# Oryza sativa Os10g0503700 DEAD-box ATP-dependent RNA helicase 12

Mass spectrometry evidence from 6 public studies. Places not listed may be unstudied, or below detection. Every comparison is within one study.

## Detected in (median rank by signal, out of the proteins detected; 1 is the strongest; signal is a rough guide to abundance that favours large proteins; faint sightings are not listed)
  leaf	no. 1300 of 7500 (5 studies, 730 to 4500)
  seed	no. 1300 of 6000 (1 study)
  leaf (Oryza sativa with Magnaporthe oryzae)	no. 1200 of 2300 (1 study)
  seedling	no. 2200 of 4200 (1 study)